# Uncharacterized protein (RAB10), Sus scrofa [F2Z5F2]

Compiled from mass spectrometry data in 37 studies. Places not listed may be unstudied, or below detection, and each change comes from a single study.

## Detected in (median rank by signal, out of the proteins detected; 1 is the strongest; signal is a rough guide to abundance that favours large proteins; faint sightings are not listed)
- stomach fundus; no. 160 of 2400 (1 study)
- duodenum; no. 200 of 3500 (1 study)
- stomach pylorus; no. 220 of 3000 (1 study)
- ileum; no. 250 of 3300 (1 study)
- distal colon; no. 250 of 3200 (1 study)
- heart; no. 250 of 2400 (1 study)
- pancreatic ductal organoids; no. 490 of 8300 (1 study)
- proximal colon; no. 360 of 3500 (1 study)
- cecum; no. 380 of 3500 (1 study)
- longissimus dorsi muscle; no. 470 of 5100 (1 study)
- glomerulus; no. 250 of 1400 (1 study)
- jejunum; no. 430 of 3500 (1 study)
- caudate nucleus; no. 640 of 5100 (1 study)
- pancreas; no. 730 of 6500 (2 studies, 710 to 740)
- left atrium; no. 730 of 5200 (1 study)
- blood plasma; no. 320 of 1000 (1 study)
- oocytes; no. 430 of 1700 (1 study)
- right atrium; no. 770 of 5200 (1 study)
- cerebral cortex; no. 750 of 4600 (1 study)
- right ventricle; no. 840 of 5000 (1 study)
- kidney; no. 680 of 3300 (1 study)
- left ventricle; no. 860 of 5000 (1 study)
- anterior pituitary cells; no. 1000 of 6400 (1 study)
- lung; no. 940 of 4600 (1 study)
- lung; no. 940 of 4200 (2 studies, 570 to 1300)
- sperm; no. 640 of 1700 (1 study)
- endometrium; no. 1100 of 5100 (1 study)
- small intestine submucosa; no. 600 of 1300 (1 study)
- fermented sausage (Sus scrofa with Lactococcus lactis); no. 720 of 1900 (1 study)
- heart left ventricle; no. 820 of 2400 (2 studies, 790 to 860)
- skeletal muscle; no. 760 of 1900 (2 studies, 360 to 1200)
- granulosa cells; no. 1100 of 3700 (2 studies)
- sperm; no. 800 of 1800 (1 study)
- pituitary gland; no. 1600 of 6400 (1 study)
- IPEC-J2 cells (Sus scrofa with Salmonella enterica); no. 920 of 2100 (1 study)
- lung upper lobe; no. 1100 of 2900 (1 study)
- lung lower lobe; no. 1200 of 3200 (1 study)
- vocal fold; no. 880 of 1600 (1 study)
- airway leukocytes; no. 1200 of 2400 (1 study)
- peripheral blood mononuclear cells; no. 1300 of 2800 (1 study)
- IPEC-J2 cells; no. 1100 of 2000 (1 study)
- breast; no. 1200 of 2200 (1 study)
- artery; no. 1300 of 2100 (1 study)
- liver; no. 2200 of 5600 (1 study)

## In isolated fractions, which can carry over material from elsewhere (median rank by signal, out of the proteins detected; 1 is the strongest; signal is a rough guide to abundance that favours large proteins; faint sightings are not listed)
- gastric parietal cells, tubulovesicles; no. 16 of 2400 (1 study)
- gastric parietal cells, stimulation-associated vesicles; no. 30 of 2400 (1 study)
- seminal plasma, extracellular vesicles; no. 240 of 1700 (3 studies, 170 to 340)

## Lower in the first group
- antioxidant supplementation vs none, both on mycotoxin-contaminated diet [cytosolic fraction of kidney from weaned piglets]: 1.9-fold (n=4)